**Pseudomonas putida rmlA, Glucose-1-phosphate thymidylyltransferase [Q88LZ3]**

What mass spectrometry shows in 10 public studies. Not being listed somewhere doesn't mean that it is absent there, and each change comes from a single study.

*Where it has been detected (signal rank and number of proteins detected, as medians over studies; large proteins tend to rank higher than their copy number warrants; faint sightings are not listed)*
- cultured cells | rank 350 of 1900 (10 studies, middle half 320 to 400)

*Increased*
- engineered Pseudomonas putida KT2440 strain grown in M9 minimal medium | p-coumarate added to D-alanine and L-malate vs D-alanine and L-malate alone | 1.5-fold (n=3)
- Pseudomonas putida KT2440 cultures | CRISPRi of PP_0226, PP_0597, PP_4678 vs control strain | 1.5-fold (n=3)
- Pseudomonas putida KT2440 isoprenol-producing CRISPRi strains | CRISPRi of PP_0812, PP_0815 vs control strain | 3-fold (n=3)
- Pseudomonas putida KT2440 isoprenol-producing CRISPRi strains | CRISPRi of PP_0812, PP_1769 vs control strain | 2.5-fold (n=3)
- Pseudomonas putida KT2440 isoprenol-producing CRISPRi strains | CRISPRi of PP_0812, PP_4189 vs control strain | 3-fold (n=3)
- Pseudomonas putida KT2440 isoprenol-producing CRISPRi strains | CRISPRi of PP_0813, PP_0814, PP_1769 vs control strain | 3-fold (n=3)
- Pseudomonas putida KT2440 isoprenol-producing CRISPRi strains | CRISPRi of PP_0813, PP_1769, PP_4189 vs control strain | 2.9-fold (n=3)

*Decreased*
- engineered Pseudomonas putida KT2440 strain 2162 cells | gacA deletion vs parent strain | 17-fold (n=4)
- engineered Pseudomonas putida KT2440 strain grown in M9 minimal medium | L-malate added to D-alanine vs D-alanine alone | 1.6-fold (n=3)
- Pseudomonas putida KT2440 wild-type cells carrying plasmid pTE518 | 1 g/L isoprenol vs glucose | 1.6-fold (n=2)
- Pseudomonas putida KT2440 wild-type cells carrying plasmid pTE518 | 2 g/L isoprenol vs glucose | 1.6-fold (n=2)
- Pseudomonas putida KT2440 engineered strain 2595 | 48 h vs 8 h in deepwell plates | 2.7-fold (n=3)
- Pseudomonas putida KT2440 engineered strain 2595 | 48 h vs 8 h in tubes | 1.5-fold (n=3)
- genome-reduced Pseudomonas putida KT2440 SEM1.4 cells grown on acetate minimal medium | acetate-evolved clone vs parental strain, both grown in 100 mM acetate | 6.7-fold (n=4)
- genome-reduced Pseudomonas putida KT2440 SEM1.4 cells grown on acetate minimal medium | gacA E197K and fabB L77P double mutant vs parental strain, both grown in 100 mM acetate | 5.3-fold (n=4)